**Macaca mulatta NOL3, Nucleolar protein 3**

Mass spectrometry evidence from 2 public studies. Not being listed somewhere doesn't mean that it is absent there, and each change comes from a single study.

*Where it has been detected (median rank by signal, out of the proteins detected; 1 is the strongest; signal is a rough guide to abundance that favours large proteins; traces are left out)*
skeletal muscle — rank 630 of 2000 (1 study)
adrenal gland — rank 1900 of 7100 (1 study)
hippocampus — rank 2200 of 5800 (1 study)
supramarginal gyrus — rank 2300 of 6200 (1 study)
superior temporal gyrus — rank 2500 of 6000 (1 study)
hypothalamus — rank 2700 of 6100 (1 study)
skin of back — rank 2600 of 5300 (1 study)
frontal pole — rank 2700 of 6000 (1 study)
facial skin — rank 2200 of 3400 (1 study)
heart — rank 2200 of 3300 (1 study)
lung — rank 3700 of 6200 (1 study)
pancreas — rank 3600 of 5300 (1 study)
pituitary gland — rank 4500 of 7200 (1 study)

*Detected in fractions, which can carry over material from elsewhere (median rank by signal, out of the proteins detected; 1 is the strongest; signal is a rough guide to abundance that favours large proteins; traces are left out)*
prefrontal cortex, heat-stable fraction — rank 370 of 1200 (1 study)